## Octadecadienedioic acid

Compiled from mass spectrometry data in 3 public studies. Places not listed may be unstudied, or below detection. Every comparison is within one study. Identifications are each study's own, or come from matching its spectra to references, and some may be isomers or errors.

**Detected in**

  blood plasma (Mus musculus): 2 studies
  blood plasma (Homo sapiens): 1 study
  blood serum (Homo sapiens): 1 study
  blood serum (Homo sapiens with Plasmodium falciparum): 1 study